**Proteins co-purifying with GFP-tagged DIS3L from mouse liver**

DIS3L is a cytoplasmic 3'–5' exoribonuclease thought to act as a catalytic subunit of the cytoplasmic RNA exosome. Knock-in mice carry a GFP tag fused to DIS3L at its endogenous gene. Liver extracts from these mice were pulled down with anti-GFP, and the recovered proteins were compared with the same pull-down from wild-type liver lacking the tag.

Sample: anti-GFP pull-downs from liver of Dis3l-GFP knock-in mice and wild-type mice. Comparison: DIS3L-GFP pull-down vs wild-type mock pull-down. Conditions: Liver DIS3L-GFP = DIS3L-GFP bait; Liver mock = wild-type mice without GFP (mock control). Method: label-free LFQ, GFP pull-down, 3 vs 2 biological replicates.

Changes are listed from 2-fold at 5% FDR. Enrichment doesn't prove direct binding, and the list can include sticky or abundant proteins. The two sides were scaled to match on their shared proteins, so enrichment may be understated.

Of 13 proteins compared, 12 were enriched.

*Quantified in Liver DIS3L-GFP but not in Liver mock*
gene name,description,replicates detected
Dis3l,DIS3-like exonuclease 1,3/3
Exosc2,Exosome complex component RRP4,3/3
Exosc4,Exosome complex component RRP41,3/3
Exosc7,Exosome complex exonuclease RRP42,3/3
Exosc6,Exosome complex component MTR3,3/3
Hbs1l,Hbs1l protein,3/3
Exosc1,Exosome complex component CSL4,3/3
Exosc8,Exosome complex component RRP43,3/3
Exosc5,Exosome complex component RRP46,3/3
Exosc9,Exosome complex component RRP45,3/3
Exosc3,Exosome complex component RRP40,3/3
Gigyf2,GRB10-interacting GYF protein 2,3/3

All nine subunits of the exosome core ring and cap (EXOSC1 to EXOSC9) were detected only alongside the tagged bait, which supports DIS3L as a bona fide exosome subunit in liver. HBS1L, a GTPase linked to the SKI complex and ribosome-associated mRNA surveillance, and GIGYF2, a translational repressor, also co-purified. In one tagged replicate the bait itself was recovered far less efficiently than in the other two.